## CPM, Peptidase_M14 domain-containing protein, Gallus gallus

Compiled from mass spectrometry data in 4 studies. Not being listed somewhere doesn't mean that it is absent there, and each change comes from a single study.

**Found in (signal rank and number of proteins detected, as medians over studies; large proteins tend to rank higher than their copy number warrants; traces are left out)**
bursa of Fabricius (Gallus gallus with Reticuloendotheliosis virus); rank 1400 of 5600 (1 study)

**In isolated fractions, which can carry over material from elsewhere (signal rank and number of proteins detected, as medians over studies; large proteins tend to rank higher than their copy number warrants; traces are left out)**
pectoralis major muscle, sarcoplasmic reticulum; rank 360 of 1700 (1 study)

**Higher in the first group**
day 15 vs day 1 of chondrogenic culture [chondrogenic micromass cultures from chicken embryonic limb bud chondroprogenitor cells]: quantified only in Day 15 (n=3)

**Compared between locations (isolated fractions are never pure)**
migrasomes (collagen) vs cell body [Gallus gallus embryo cells]: 3.6x higher (n=3)
migrasomes (trypsin) vs cell body [Gallus gallus embryo cells]: 3.1x higher (n=2)